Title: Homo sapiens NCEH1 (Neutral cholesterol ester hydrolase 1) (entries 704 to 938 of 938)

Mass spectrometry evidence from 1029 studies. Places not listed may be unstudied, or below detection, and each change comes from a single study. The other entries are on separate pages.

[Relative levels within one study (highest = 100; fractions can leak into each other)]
• A-498 cells 100, Caki-2 cells 88, Caki-1 cells 52, ACHN cells 50, down to ECRF24 cells 18
• MM1 cells 100, HL-60 cells 61, Mono-Mac-6 cells 42, ML-2 cells 41, down to RS4;11 cells 8
• SK-MEL-1 cells 100, SK-MEL-3 cells 91, SH-4 cells 74, RPMI-7951 cells 63, down to A375 cells 12
• TALL-104 cells 100, COG-LL-394h cells 56, CCRF-SB cells 54, Kasumi-10 cells 54, down to MHH-CALL-4 cells 16
• SU.86.86 cells 100, KYSE-270 cells 32, TT cells 15, COR-L24 cells 6
• foreskin fibroblasts 100, 2102Ep cells 37, embryonic stem cells 26
• PNT2 cells membranes 100, SK-BR-3 cells membranes 42, Caco-2 cells membranes 27
• HUVEC 100, iPSC-derived endothelial cells 84, induced pluripotent stem cells 5
• fractions of trophectoderm stem cells: nanovesicles 100, whole 26, extracellular vesicles 14
• CAL-33 cells 100, SK-N-AS cells 17, Jurkat cells 16, HEK293T cells 15
• stromal vascular fraction 100, white adipose tissue 22, adipocytes 15
• RPE1 cells 100, U2OS cells 12, HCT116 cells 10, HEK293T cells 4
• PLC/PRF/5 cells 100, SNU-387 cells 42, PH5CH hepatocytes 32, HLE cells 31, down to SNU-182 cells 6
• NCI-H2030 cells 100, A431 cells 56, BLM cells 53, NCI-H1975 cells 41, down to K562 cells 5
• SW1990 cells 100, Panc 10.05 cells 61, PANC-1 cells 58, AsPC-1 cells 47, down to HPAC cells 41
• GAMG cells 100, HepG2 cells 61, A549 cells 50, MCF7 cells 13, down to HEK293 cells 2
• PLC/PRF/5 cells 100, PH5CH-LTm cells 42, SNU-387 cells 42, PH5CM-LTb1 cells 36, down to SNU-182 cells 6
• GIN31 cells 100, GIN28 cells 76, astrocytes 44, GIN8 cells 36
• GIN31 cells membranes 100, GIN28 cells membranes 44, astrocytes membranes 30, GIN8 cells membranes 27
• JHOC-5 cells 100, CaOV3 cells 68, SK-OV-3 cells 33, ES-2 cells 31, down to KURAMOCHI cells 5
• NOMO-1 cells 100, MOLM-16 cells 34, K562 cells 12
• MDA-MB-231 cells 100, MCF10A cells 43, BT-549 cells 33
• fractions of HEK293T cells: REEP5-positive ER membrane vesicles 100, microsomes 13, whole 6
• fractions of HEK293T cells: SEC61b-positive ER membrane vesicles 100, microsomes 25, whole 10
• fractions of MDA-MB-231 cells: motile vesicles 100, large extracellular vesicles 77, blebbisomes 53, small extracellular vesicles 5

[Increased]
• long-term zinc treatment vs untreated [human 22Rv1 prostate cancer cells]: 8.9-fold (n=3)
• riboflavin-deficient vs 1 µM riboflavin medium, 144 h [human A375 melanoma cells]: 1.6-fold (n=5)
• CR-1-31-B (10 nM, 36 h) vs DMSO [human A375 melanoma cells]: 1.6-fold (n=4)
• BRAF-inhibitor-resistant A375R vs parental A375, both DMSO-treated [BRAF-inhibitor-resistant human A375R melanoma cells selected with PLX4032 vs human A375 melanoma cells]: 2.1-fold (n=4)
• actinomycin D + nutlin-3a vs untreated [human A549 lung carcinoma cells (lysate)]: 2.5-fold (n=3)
• PRDX6 knockdown vs control siRNA [human A549 lung carcinoma cells]: 1.8-fold (n=3)
• triple-negative breast tumor vs matched adjacent non-tumor tissue [surgically resected breast tissue from patients with triple-negative breast cancer]: 2.3-fold (n=9)
• hESC-macrophage engraftment vs no macrophages, day 3 [engineered cardiac microtissues from human embryonic stem cell-derived cardiomyocytes and fibroblasts]: 2.3-fold (n=7)
• hESC-macrophage engraftment vs no macrophages, day 14 [engineered cardiac microtissues from human embryonic stem cell-derived cardiomyocytes and fibroblasts]: 1.9-fold (n=9)
• tazemetostat vs DMSO, wild-type HIV-1 infection [human CD4+ T cells infected in vitro with wild-type HIV-1]: 2.1-fold (n=6)
• 1% O2 vs 20% O2 for 7 days [primary human coronary artery endothelial cells cultured for 7 days]: 1.6-fold (n=5)
• cortical organoids (IDMA medium) vs undifferentiated iPSCs [10-week cortical organoids differentiated from human induced pluripotent stem cells vs human induced pluripotent stem cells (UCLiOO017-A-1 line)]: 1.9-fold (n=3)
• cortical organoids (BrainPhys medium) vs undifferentiated iPSCs [10-week cortical organoids differentiated from human induced pluripotent stem cells vs human induced pluripotent stem cells (UCLiOO017-A-1 line)]: 5.9-fold (n=3)
• covalent PIN1 inhibitor CL41 vs DMSO [cultured human cells]: 1.5-fold (n=2)
• covalent PIN1 inhibitor CL71 vs DMSO [cultured human cells]: 1.4-fold (n=2)
• Torin plus ATR inhibitor vs Torin alone [cultured human cells (FamC set)]: 1.3-fold (n=4)
• Torin plus ATR inhibitor vs Torin alone [cultured human cells (FamB set)]: 1.3-fold (n=4)
• FBL knockdown vs scrambled control, 96 h [cultured human cells]: 1.6-fold (n=3)
• STM METTL3 inhibitor vs DMSO [cultured human cells]: 1.4-fold (n=4)
• DAP5 shRNA knockdown vs non-targeting shRNA [human H9 embryonic stem cells grown on Matrigel after passage on mouse feeder fibroblasts]: 2.2-fold (n=4)
• late basophilic stage vs proerythroblast/early basophilic stage [FACS-sorted erythroid cells from in vitro differentiation of human CD34+ hematopoietic stem and progenitor cells]: 2.1-fold (n=4)
• polychromatophilic stage vs late basophilic stage [FACS-sorted erythroid cells from in vitro differentiation of human CD34+ hematopoietic stem and progenitor cells]: 1.7-fold (n=4)
• HSV-1 infection 36 h vs 0 h [human gingival fibroblasts cultured in vitro]: 1.5-fold (n=3)
• HSV-1 infection 48 h vs 0 h [human gingival fibroblasts cultured in vitro]: 1.7-fold (n=3)
• HSV-1 infection 72 h vs 0 h [human gingival fibroblasts cultured in vitro]: 1.6-fold (n=3)
• YRDC knockdown vs control knockdown, both in high threonine medium [human GSC456 glioblastoma stem cells]: 1.7-fold (n=4)
• ATP5F1B knockout vs wild type [human HEK293 cells]: 1.6-fold (n=3)
• 14 days on 2D polystyrene vs day 0 [CD34-positive hematopoietic stem cells from mobilized peripheral blood of healthy donors, expanded in vitro]: 1.6-fold (n=4)
• 14 days on 3D PDMS scaffolds vs day 0 [CD34-positive hematopoietic stem cells from mobilized peripheral blood of healthy donors, expanded in vitro]: 1.7-fold (n=4)
• day 11 vs day 7 of culture [human hematopoietic stem cells cultured ex vivo]: 11-fold (n=4)
• serum-free substitute vs fetal bovine serum at seeding, 1 week culture [3D spheroids of primary human hepatocytes]: 1.5-fold (n=4)
• HCMV infection (48 h) vs mock, in wild-type cells [human HFF-1 foreskin fibroblasts]: 1.6-fold (n=4)
• PHD2 and GSTP1 double knockout vs control [human HT29 colorectal cancer cells]: 1.7-fold (n=3)
• MERS-CoV infection (24 h) vs mock [human Huh7 hepatoma cells]: 1.3-fold (n=3)
• day 7 vs day 0 of differentiation [human imBMEP-A immortalized bone marrow erythroid progenitor cells]: 3.7-fold (n=8)
• replicative senescent vs proliferative [NP-40-insoluble fraction of human IMR90 lung fibroblasts]: 1.6-fold (n=4)
• replicative senescent vs proliferative, both ATP-supplemented [NP-40-insoluble fraction of human IMR90 lung fibroblasts]: 1.9-fold (n=4)
• induced hepatocytes vs iPSCs, both control [induced hepatocytes differentiated from human iPSCs in culture vs human induced pluripotent stem cells]: 2.2-fold (n=5)
• Ngn2-induced neurons (18 days) vs hiPSCs [human hiPSC-derived Ngn2-induced neurons vs human hiPSCs]: 5.8-fold (n=2)
• day 1 vs day 0 of neuronal differentiation [H9 human embryonic stem cells differentiating into induced neurons by NGN2 induction]: 1.5-fold (n=2)
• day 2 vs day 0 of neuronal differentiation [H9 human embryonic stem cells differentiating into induced neurons by NGN2 induction]: 1.6-fold (n=2)
• day 4 vs day 0 of neuronal differentiation [H9 human embryonic stem cells differentiating into induced neurons by NGN2 induction]: 1.3-fold (n=2)
• ATG12 knockout vs wild type [day-12 induced neurons derived from human H9 embryonic stem cells]: 1.3-fold (n=3)
• Torin vs untreated, in quintuple ER-phagy receptor knockout [day-12 induced neurons derived from human H9 embryonic stem cells]: 1.4-fold (n=3)
• day 14 of neuronal induction vs undifferentiated iPSCs [human iPSC-derived cells carrying doxycycline-inducible NGN2, cultured feeder-free]: 1.5-fold (n=3)
• aneurysm tissue without thrombus vs control aorta [infrarenal abdominal aorta tissue from human adults]: 3.9-fold (n=5)
• JC polyomavirus infection (day 21) vs mock infection [small extracellular vesicles from the supernatant of human iPSC-derived astrocytes]: 1.9-fold (n=4)
• day 60 vs day 5 of maturation, cTnC D65A mutant [human iPSC-derived cardiomyocytes]: 2.9-fold (n=3)
• iPSC-derived endothelial cells (day 21) vs undifferentiated iPSCs [human iPSC-derived endothelial cells vs human induced pluripotent stem cells]: 15-fold (n=3)
• day 17 of differentiation vs day 0 [human induced pluripotent stem cells differentiated into keratinocytes in culture]: 5.5-fold (n=5)
• day 4 of differentiation vs day 0 iPSCs [human Ff-I01 iPSCs differentiated into hepatocyte-like cells in 2D culture]: 3.1-fold (n=2)
• day 7 of differentiation vs day 0 iPSCs [human Ff-I01 iPSCs differentiated into hepatocyte-like cells in 2D culture]: 3.9-fold (n=3)
• day 9 of differentiation vs day 0 iPSCs [human Ff-I01 iPSCs differentiated into hepatocyte-like cells in 2D culture]: 3.7-fold (n=3)
• day 11 of differentiation vs day 0 iPSCs [human Ff-I01 iPSCs differentiated into hepatocyte-like cells in 2D culture]: 3.1-fold (n=3); this study has 3 more such comparisons
• activation for 18 h vs unstimulated [human Jurkat T cells]: 1.6-fold (n=3)
• chronic BRAF-inhibitor resistant vs parental, both DMSO-treated [human K029A melanoma cells]: 1.3-fold (n=3)
• ATP6V1E1 knockdown vs non-targeting control [lysosomes isolated by Lyso-IP from human K562 CRISPRi cells (total lysosomal extract)]: 1.3-fold (n=3)
• 50 µM forskolin (24 h) vs ethanol solvent control [human KGN granulosa tumor cells]: 1.6-fold (n=3)
• lymphocyte-rich hepatocellular carcinoma vs adjacent normal tissue [formalin-fixed paraffin-embedded liver tissue from patients with hepatocellular carcinoma]: 1.6-fold (n=13)
• severe alcohol-related hepatitis vs healthy liver [RIPA-soluble protein fraction of human liver tissue]: 6-fold (n=11)
• severe alcohol-related hepatitis vs alcohol-related cirrhosis [RIPA-soluble protein fraction of human liver tissue]: 3.8-fold (n=12)
• CL1-5 cell line vs CL1-0 cell line [membrane proteins from human lung adenocarcinoma cell lines]: 7.6-fold (n=3)
• M1 macrophages vs monocytes [monocyte-derived myeloid cells from healthy human blood donors vs monocytes from healthy human blood donors]: 25-fold (n=3)
• M2 macrophages vs monocytes [monocyte-derived myeloid cells from healthy human blood donors vs monocytes from healthy human blood donors]: 21-fold (n=3)
• TGF-β1 (10 days) vs untreated [human MCF10A cells]: 1.7-fold (n=2)
• FGF2 (24 h) vs control [human MCF-7 breast cancer cells]: 2.1-fold (n=3)
• FGF4 (24 h) vs control [human MCF-7 breast cancer cells]: 1.9-fold (n=3)
• STARD7 shRNA knockdown vs control shRNA [human MCF7 breast cancer cells]: 3.1-fold (n=3)
• tamoxifen-resistant (TAMR) vs parental, both serum-starved and unstimulated [human MCF7 breast cancer cells]: 1.6-fold (n=3)
• long-term estrogen-deprived (LTED) cells in their own estrogen-free medium vs parental cells in normal medium [human MCF7 breast cancer cells]: 1.5-fold (n=3)
• tamoxifen-resistant (TAMR) cells with 4-hydroxytamoxifen vs parental cells in normal medium [human MCF7 breast cancer cells]: 1.6-fold (n=3)
• long-term estrogen deprivation vs parental regular medium [human MCF7 breast cancer cells]: 1.5-fold (n=3)
• palbociclib (7 days) vs DMSO, in serum-containing medium [human MDA-MB-231 breast cancer cells]: 1.4-fold (n=2)
• palbociclib (7 days) vs DMSO, serum-free medium for the last 24 h [human MDA-MB-231 breast cancer cells]: 1.3-fold (n=3)
• MDA-MB-231 triple-negative breast cancer cells vs non-tumorigenic MCF-10A cells [human MDA-MB-231 breast cancer cells vs human MCF-10A breast epithelial cells]: 2.3-fold (n=9)
• PMA (96 h) vs untreated [human MO3.13 oligodendroglial cell line]: 1.5-fold (n=3)
• interleukin-4 (M2a polarisation) vs M-CSF-only control [surface proteins of human monocyte-derived macrophages differentiated in culture from CD14+ blood monocytes]: 1.9-fold (n=2)
• CAF-induced MDSC vs immature dendritic cells [monocyte-derived myeloid cells from healthy human blood donors]: 2.1-fold (n=3)
• PRLX-93936 (500 nM, 10 h) vs DMSO [human PANC-1 pancreatic cancer cells]: 1.5-fold (n=3)
• pancreatic ductal adenocarcinoma vs normal [formalin-fixed paraffin-embedded pancreas tissue from people]: 9.5-fold (n=9)
• day 59 duct-like organoids vs day 13 pancreatic progenitors [pancreatic cells differentiated in vitro from human embryonic stem cell line HUES8]: 2.2-fold (n=3)
• 500 nM brequinar (7 days) vs DMSO [human PaTu-8902 pancreatic cancer cells]: 1.3-fold (n=3)
• 5 uM brequinar (24 h) vs DMSO [human PaTu-8988T pancreatic cancer cells]: 1.4-fold (n=3)
• PC3 prostate cancer cells vs benign RWPE-1 cells, both in MEM [human PC3 prostate cancer cells vs human RWPE-1 benign prostate epithelial cells]: 2.5-fold (n=3)
• castration-resistant LNCaP-AI vs hormone-naive LNCaP tumours [orthotopic tumours from human LNCaP prostate cancer cells grown in the prostate of male nude mice]: 2.9-fold (n=3)
• day 8 vs day 0 of neuronal induction, 2D culture [human ReNcell neural stem cells differentiated into neurons]: 1.4-fold (n=2)
• day 18 vs day 0 of neuronal induction, 2D culture [human ReNcell neural stem cells differentiated into neurons]: 1.9-fold (n=2)
• day 3 vs day 0 of neuronal induction, 3D culture [human ReNcell neural stem cells differentiated into neurons]: 1.4-fold (n=2)
• day 8 vs day 0 of neuronal induction, 3D culture [human ReNcell neural stem cells differentiated into neurons]: 1.5-fold (n=2)
• day 18 vs day 0 of neuronal induction, 3D culture [human ReNcell neural stem cells differentiated into neurons]: 2.1-fold (n=2)
• 12 h after enzymatic dissociation vs undissociated monolayer [human induced pluripotent stem cell-derived retinal pigment epithelium monolayers]: 1.8-fold (n=3)
• 48 h after enzymatic dissociation vs undissociated monolayer [human induced pluripotent stem cell-derived retinal pigment epithelium monolayers]: 1.8-fold (n=3)
• palbociclib alone (enlarged) vs palbociclib plus Torin1 for 6 days [human RPE1 cells arrested in G1 with palbociclib]: 2.1-fold (n=3)
• enlarged cells vs contact-inhibited cells, both in palbociclib for 6 days [human RPE1 cells arrested in G1 with palbociclib]: 1.7-fold (n=3)
• 10 µM TBBPA vs DMSO (8 days) [in vitro differentiated human SGBS adipocytes]: 3.1-fold (n=4)
• 10 µM TCBPA vs DMSO (8 days) [in vitro differentiated human SGBS adipocytes]: 2.1-fold (n=4)
• differentiation for 10 days vs undifferentiated, wild type [human SH-SY5Y neuroblastoma cells]: 2.7-fold (n=3)
• 2 days after wounding vs 1 day after wounding [full-thickness skin biopsies from leg wounds of healthy older adults]: 1.3-fold (n=14)
• 7 days after wounding vs 1 day after wounding [full-thickness skin biopsies from leg wounds of healthy older adults]: 1.7-fold (n=14)
• primary ciliary dyskinesia vs cystic fibrosis before therapy [sputum of adults and adolescents]: 2.2-fold (n=29)
• MZ1-resistant vs parental [human SUM159 breast cancer cells]: 1.5-fold (n=4)
• SW620 vs SW480 cells [human SW620 colorectal adenocarcinoma cells vs human SW480 colorectal adenocarcinoma cells]: 2-fold (n=3)
• day 90 vs day 60 [intact dorsal forebrain-enriched telencephalic organoids grown from human H9 embryonic stem cells]: 1.3-fold (n=3)
• day 120 vs day 90 [intact dorsal forebrain-enriched telencephalic organoids grown from human H9 embryonic stem cells]: 1.5-fold (n=3)
• 20 nm ammonium gold nanoparticles (15 µg/mL, 24 h) vs untreated [undifferentiated human THP-1 monocytic cells]: 1.6-fold (n=3)
• PMA-differentiated M0 macrophages vs undifferentiated THP-1 monocytes [PMA-differentiated human THP-1 macrophages vs human THP-1 cells]: 6.8-fold (n=3)
• prostratin vs untreated [human U1 promonocytic cells latently infected with HIV-1]: 1.6-fold (n=3)
• DON vs untreated [human U1 promonocytic cells latently infected with HIV-1]: 1.3-fold (n=3)
• DON plus prostratin vs untreated [human U1 promonocytic cells latently infected with HIV-1]: 1.5-fold (n=3)
• temozolomide for 10 days vs untreated [human U251 glioblastoma cells under continuous temozolomide treatment]: 1.5-fold (n=5)
• CPSF6 knockdown vs non-silencing control, both at 37 °C [human U-2 OS osteosarcoma cells]: 1.7-fold (n=4)
• CPSF6 knockdown vs non-silencing control, both at 39 °C [human U-2 OS osteosarcoma cells]: 1.9-fold (n=4)
• DON vs untreated [human U937 promonocytic cells]: 1.6-fold (n=3)
• DON plus prostratin vs untreated [human U937 promonocytic cells]: 1.7-fold (n=3)
• TBXT-inhibiting DARPin D4 vs control DARPin E3_5, both with non-targeting sgRNA [human UM-Chor1 chordoma cells expressing Cas9]: 3.8-fold (n=3)
• TBXT-inhibiting DARPin D4 vs control DARPin E3_5, both with IGFBP3 knockout [human UM-Chor1 chordoma cells expressing Cas9]: 3-fold (n=3)
• miR-141 overexpression vs scrambled control [human WPMY-1 prostate stromal cells]: 1.6-fold (n=3)

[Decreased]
• 22Rv1 prostate cancer cells vs benign RWPE-1 cells, both in MEM [human 22Rv1 prostate cancer cells vs human RWPE-1 benign prostate epithelial cells]: 3.5-fold (n=3)
• HIV-1 and SARS-CoV-2 co-infection vs mock [primary human brain astrocytes cultured from healthy cortical tissue]: 1.4-fold (n=3)
• EBV infection (2 days) vs uninfected [primary B cells isolated from human peripheral blood and cultured]: 1.9-fold (n=3)
• EBV infection (4 days) vs uninfected [primary B cells isolated from human peripheral blood and cultured]: 2.3-fold (n=3)
• EBV infection (7 days) vs uninfected [primary B cells isolated from human peripheral blood and cultured]: 2.2-fold (n=3)
• EBV infection (14 days) vs uninfected [primary B cells isolated from human peripheral blood and cultured]: 1.7-fold (n=3)
• 3D culture vs 2D culture [human C3A hepatocellular carcinoma cells]: 1.6-fold (n=3)
• p62 knockdown vs control shRNA [cultured human cancer cells carrying mutant p53 R273H]: 2.9-fold (n=2)
• p53 and p62 double knockdown vs control shRNA [cultured human cancer cells carrying mutant p53 R273H]: 3.1-fold (n=2)
• Torin vs DMSO [cultured human cells (FamC set)]: 1.5-fold (n=4)
• Torin vs DMSO [cultured human cells (FamB set)]: 1.4-fold (n=4)
• conversion into adipocyte-like cells vs non-converted fibroblasts [normal human dermal fibroblasts cultured in vitro]: 3.6-fold (n=6)
• 30 days of differentiation vs undifferentiated stem cells [human neocortex-derived neuroepithelial stem cell cultures]: 2.4-fold (n=3)
• 60 days of differentiation vs undifferentiated stem cells [human neocortex-derived neuroepithelial stem cell cultures]: 2.3-fold (n=3)
• 90 days of differentiation vs undifferentiated stem cells [human neocortex-derived neuroepithelial stem cell cultures]: 2.8-fold (n=3)
• 120 days of differentiation vs undifferentiated stem cells [human neocortex-derived neuroepithelial stem cell cultures]: 2.3-fold (n=2)
• rosiglitazone vs solvent control [adipocytes differentiated in culture from stromal vascular fraction cells of human subcutaneous adipose tissue]: 1.7-fold (n=7)
• hydrocortisone (2.75 µM, 48 h) vs vehicle [human H1944 lung adenocarcinoma cells grown after hormone deprivation]: 1.9-fold (n=3)
• abasic-modified miR-34a vs negative control siRNA [human HEK293T cells]: 1.3-fold (n=5)
• 25 µM mitragynine (24 h) vs DMSO vehicle [human HT-29 colorectal adenocarcinoma cells]: 2.1-fold (n=5)
• 50 µM mitragynine (24 h) vs DMSO vehicle [human HT-29 colorectal adenocarcinoma cells]: 1.7-fold (n=5)
• serum starvation (0.01% FBS, 1 day) vs complete medium [proliferative early-passage human IMR90 lung fibroblasts]: 1.5-fold (n=3)
• iPSC 201B7 vs parental dermal fibroblasts [human induced pluripotent stem cells 201B7 vs human dermal fibroblasts HDF1388 in culture]: 34-fold (n=3)
• passage 0 vs day 17 of differentiation [human induced pluripotent stem cells differentiated into keratinocytes in culture]: 2.3-fold (n=5)
• differentiation day 2 (48 h) vs proliferating myoblasts (day -1) [immortalized human KM155C25 skeletal muscle satellite cells]: 1.5-fold (n=3)
• differentiation day 3 (72 h) vs proliferating myoblasts (day -1) [immortalized human KM155C25 skeletal muscle satellite cells]: 1.7-fold (n=3)
• differentiation day 4 (96 h) vs proliferating myoblasts (day -1) [immortalized human KM155C25 skeletal muscle satellite cells]: 1.9-fold (n=3)
• HFrEF without right ventricular dysfunction vs non-failing donor hearts [left ventricular myocardium of human hearts]: 1.5-fold (n=10)
• HFrEF with right ventricular dysfunction vs non-failing donor hearts [left ventricular myocardium of human hearts]: 1.9-fold (n=10)
• hepatocellular carcinoma vs intrahepatic cholangiocarcinoma on normal liver [fresh-frozen tumour tissue from patients with liver or bile duct cancers]: 6.1-fold (n=6)
• LNCaP prostate cancer cells vs benign RWPE-1 cells, both in MEM [human LNCaP prostate cancer cells vs human RWPE-1 benign prostate epithelial cells]: 4.3-fold (n=3)
• day 10 vs day 1 of differentiation, without IGF1 [primary human myotubes differentiated in culture from skeletal muscle myoblasts in serum-free medium]: 2.5-fold (n=4)
• day 10 vs day 1 of differentiation, with IGF1 [primary human myotubes differentiated in culture from skeletal muscle myoblasts in serum-free medium]: 2.4-fold (n=4)
• long-term zinc treatment vs untreated [human PC-3 prostate cancer cells]: 2.8-fold (n=3)
• cisplatin-induced drug-resistant cells vs parental [single human PC3 prostate cancer cells]: 1.6-fold (n=72)
• STAU1 knockdown vs control [human RD embryonal rhabdomyosarcoma cells]: 2.6-fold (n=3)
• synovial sarcoma vs undifferentiated pleomorphic sarcoma [formalin-fixed paraffin-embedded soft tissue sarcoma tumours from patients]: 1.7-fold (n=8)
• periprosthetic joint infection vs non-infectious arthroplasty failure [sonicate fluid from arthroplasty components removed at revision surgery from people]: 5.4-fold (n=24)

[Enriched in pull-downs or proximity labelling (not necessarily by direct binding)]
• HA-ATL3 pull-down vs HA tag alone, mock-infected [anti-HA pull-downs from human A549 cells constitutively expressing HA-tagged proteins]: quantified only in ATL3 mock (n=4)
• HA-calnexin pull-down vs HA tag alone, mock-infected [anti-HA pull-downs from human A549 cells constitutively expressing HA-tagged proteins]: quantified only in CNX mock (n=4)
• HA-ATL3 pull-down vs HA tag alone, dengue virus 2 infected [anti-HA pull-downs from human A549 cells constitutively expressing HA-tagged proteins]: 17-fold (n=4)
• STA-181 probe vs DMSO [avidin pull-downs of clicked proteomes from human A549 cells]: 8.9-fold (n=4)
• calnexin-HA pull-down vs untagged-cell pull-down, mock-infected [anti-HA pull-downs of ER-enriched post-mitochondrial fractions from human A549 cells]: 8.2-fold (n=6)
• FLAG-PLIN5 pull-down vs FLAG-β-Gal pull-down [anti-FLAG pull-downs from human AC16 cardiomyocytes]: quantified only in PLIN5 wt IP (n=3)
• CLN3-HA pull-down under starvation vs control pull-down [anti-HA immunoprecipitates from human ARPE19 cells with doxycycline-inducible CLN3-HA]: 3.7-fold (n=3)
• biotin-labelled surface pull-down vs no-biotin control [surface-biotinylated proteins from immortalized human astrocyte cell line]: quantified only in Astro biotin (n=3)
• STA-181 probe vs DMSO [avidin pull-downs of clicked proteomes from human BT-20 breast cancer cells]: quantified only in BT-20 probe (n=4)
• x-alk-IAA probe with UV vs without UV [neutravidin pull-downs of clicked probe-labeled proteins from human epithelial cancer cells]: 3.1-fold (n=4)
• x-alk-TA probe with UV vs without UV [neutravidin pull-downs of clicked probe-labeled proteins from human epithelial cancer cells]: 2.7-fold (n=4)
• STA-181 probe vs DMSO [avidin pull-downs of clicked proteomes from human HCC38 breast cancer cells]: quantified only in HCC38 probe (n=4)
• ZDHHC20(Y181G) vs wild-type ZDHHC20, both labelled with 18-Bz probe [probe-labelled, click-enriched proteins from human HEK293T cells overexpressing ZDHHC20]: quantified only in Y181G mutant (n=4)
• FICD-FLAG pull-down vs untagged FICD control [anti-FLAG pull-downs from human HEK293T cells co-expressing FICD and PLD3]: quantified only in FICD-FLAG bait (n=3)
• ER-tag anti-HA IP vs control-tag IP [human HEK293T cells expressing EMC3-mScarlet epitope-tag constructs]: quantified only in ER IP (n=3)
• WEL028 (1 µM, 48 h) probe pull-down vs DMSO vehicle, FES S700C knock-in [WEL028 probe streptavidin pull-downs from human HL-60 cells differentiated towards macrophages with PMA (16 nM, 48 h)]: quantified only in S700C WEL028 (n=3)
• Flag-UBL3 pull-down vs Flag empty vector [anti-FLAG pull-downs from human MDA-MB-231 cells]: 6.9-fold (n=3)
• Flag-UBL3 pull-down vs Flag-UBL3 C113/114A mutant pull-down [anti-FLAG pull-downs from human MDA-MB-231 cells]: 6.1-fold (n=3)
• NC-1 probe vs DMSO [probe-labelled avidin pull-downs from human MDA-MB-231 cells]: 3.8-fold (n=3)
• STA-181 probe vs DMSO [avidin pull-downs of clicked proteomes from human MDA-MB-468 breast cancer cells]: 5.3-fold (n=4)
• 673A-Ald probe pull-down vs DMSO no-probe control [streptavidin pull-downs from human cells with doxycycline-induced NRAS Q61R expression after 14 days of senescence induction]: 5.5-fold (n=4)
• 673A-MA probe pull-down vs DMSO no-probe control [streptavidin pull-downs from human cells with doxycycline-induced NRAS Q61R expression after 14 days of senescence induction]: 7.9-fold (n=4)
• surface-biotinylated capture vs control capture, hypoxia [streptavidin pull-downs from patient-derived glioblastoma culture U3017MG]: quantified only in Surface hypoxia (n=3)
• probe 12 pull-down vs DMSO [streptavidin pull-downs from human RAMOS cells labelled in cells with an alkyne probe]: quantified only in acrylamide probe 12 (n=3)
• probe 1 vs Navtemadlin alone without probe [streptavidin-enriched proteins from human SJSA-1 cells photo-crosslinked with clickable probes]: quantified only in Probe 1 (n=4)
• probe 2 vs Navtemadlin alone without probe [streptavidin-enriched proteins from human SJSA-1 cells photo-crosslinked with clickable probes]: quantified only in Probe 2 (n=4)
• OB-b3 probe vs parent compound OB-b alone [streptavidin-type (NeutrAvidin) enrichment of probe-labelled proteins from human SJSA-1 cells]: quantified only in probe (n=4)
• probe PP-2 vs parent compound without probe [biotin-neutravidin enrichments of photo-crosslinked, clicked proteins from human SJSA-1 osteosarcoma cells]: quantified only in probe (n=4)

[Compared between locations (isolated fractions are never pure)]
• embryonal carcinoma cells vs foreskin fibroblasts [Homo sapiens]: 2.4-fold lower (n=3)
• primary adipocytes vs stromal vascular fraction [Homo sapiens]: 6.7-fold lower (n=7)
• density fraction 4 (endo-lysosomal-enriched EVs) vs fraction 1 (plasma membrane-enriched EVs) [extracellular vesicles isolated by density gradient from postmortem brain tissue of individuals with Alzheimer's disease]: 2.4-fold higher (n=8)
• density fraction 7 (mitochondria-enriched EVs) vs fraction 4 (endo-lysosomal-enriched EVs) [extracellular vesicles isolated by density gradient from postmortem brain tissue of individuals with Alzheimer's disease]: 2-fold higher (n=8)
• density fraction 8 vs fraction 1 [extracellular vesicles isolated by density gradient from postmortem brain tissue of individuals with Alzheimer's disease]: 3.6-fold higher (n=5)
• immune-enriched vs tumor-enriched cellular neighborhood [archival FFPE triple-negative breast cancer tissue, laser-microdissected cellular neighborhoods]: 13-fold higher (n=4)
• membrane/organelle fraction vs cytosol, resting cells [Homo sapiens CD4+ T cells]: 4.8-fold higher (n=3)
• cultured fibroblasts vs cultured keratinocytes [Homo sapiens]: 2.9-fold higher (n=5)
• embryonic stem cells vs foreskin fibroblasts [Homo sapiens]: 3.4-fold lower (n=3)
• fibroblasts vs embryonic stem cells [Homo sapiens]: 9.7-fold higher (n=3)
• fibroblastic foci vs IPF alveoli [laser-capture microdissected formalin-fixed lung tissue from humans]: 6.9-fold lower (n=12)
• fibroblasts vs iPSCs [Homo sapiens]: 9.8-fold higher (n=3)
• foreskin fibroblasts vs H9 embryonic stem cells [Homo sapiens]: 4.2-fold higher (n=3)
• foreskin fibroblasts vs HS980 embryonic stem cells [Homo sapiens]: 4.9-fold higher (n=3)
• microsomes vs cell lysate [human HEK293T cells expressing cleavable epitope-tagged REEP5]: 2.2-fold higher (n=3)
• microsomes vs cell lysate [human HEK293T cells expressing cleavable epitope-tagged SEC61b]: 2.2-fold higher (n=3)
• HepG2 cells vs PH5CH hepatocytes [Homo sapiens]: 2.3-fold lower (n=3)
• HT-29 cells vs iPSCs [Homo sapiens]: 11-fold higher (n=3)
• HUVECs vs iPSCs [Homo sapiens]: 20-fold higher (n=3)
• KURAMOCHI vs OVSAHO cells [Homo sapiens]: 2.9-fold lower (n=6)
• KURAMOCHI vs CAOV3 cells [Homo sapiens]: 14-fold lower (n=6)
• MoVes vs small EVs [extracellular vesicles from human MDA-MB-231 breast cancer cells]: 20-fold higher (n=3)
• stroma vs tumor epithelium [Homo sapiens]: 3.5-fold lower (n=15)
• extruded nanovesicles vs whole cell lysate [Homo sapiens trophectoderm stem cells]: 3-fold higher (n=5)
• extracellular vesicles vs whole cell lysate [Homo sapiens trophectoderm stem cells]: 1.8-fold lower (n=6)
• whole adipose tissue vs stromal vascular fraction [Homo sapiens]: 4.2-fold lower (n=7)
• white matter vs cortex in control brain [laser-microdissected formalin-fixed post-mortem human brain tissue]: 3.7-fold lower (n=3)